# Alpk2 alpha-kinase 2, Rattus norvegicus [F1LTG2]

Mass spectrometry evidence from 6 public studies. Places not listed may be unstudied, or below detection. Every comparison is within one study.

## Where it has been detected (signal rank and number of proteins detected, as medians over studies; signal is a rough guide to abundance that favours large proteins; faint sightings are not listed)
primitive heart tube — rank 1600 of 7100 (1 study)
cardiomyocytes — rank 1500 of 5500 (1 study)
heart — rank 1400 of 4400 (2 studies, 1000 to 1800)
left ventricle — rank 2300 of 5400 (1 study)
right atrium — rank 2500 of 5700 (1 study)
left atrium — rank 2500 of 5600 (1 study)
right ventricle — rank 2500 of 5300 (1 study)

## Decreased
Tbx18 transduction vs GFP transduction [neonatal rat ventricular myocytes in culture]: 1.5× (n=5)